Title: pepN – aminopeptidase N, Mycolicibacterium smegmatis [A0R1B3]

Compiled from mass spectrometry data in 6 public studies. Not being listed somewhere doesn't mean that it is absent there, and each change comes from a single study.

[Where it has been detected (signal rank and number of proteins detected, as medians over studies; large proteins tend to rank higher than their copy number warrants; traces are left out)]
• cultured cells	rank 120 of 3200 (6 studies, 66 to 220)

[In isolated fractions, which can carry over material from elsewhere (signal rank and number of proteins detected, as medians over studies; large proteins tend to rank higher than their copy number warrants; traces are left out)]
• cultured cells, ribosomes	rank 300 of 3100 (1 study)

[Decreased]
• ΔaltRP deletion vs ΔaltRP complemented with the altRP operon, zinc-limited, in cell lysates of Mycolicibacterium smegmatis mc2155 cultured in Sauton's medium without zinc supplementation: 1.8-fold (n=5)